## ARP4, Actin-related protein 4 in Oryza sativa

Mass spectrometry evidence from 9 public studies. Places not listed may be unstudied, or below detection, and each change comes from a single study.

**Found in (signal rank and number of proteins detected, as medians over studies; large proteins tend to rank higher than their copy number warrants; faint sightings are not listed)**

• leaf (Oryza sativa with Magnaporthe oryzae): no. 380 of 2300 (1 study)
• shoot: no. 780 of 4300 (1 study)
• shoot (Oryza sativa with Rhizoctonia solani): no. 880 of 4300 (1 study)
• leaf: no. 1100 of 6800 (6 studies, 420 to 2500)
• seedling: no. 1500 of 4200 (1 study)
• anther: no. 1100 of 2000 (1 study)
• seed: no. 2300 of 6000 (1 study)

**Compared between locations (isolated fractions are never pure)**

• seed vs leaf — Oryza sativa — 2.5x lower (n=3)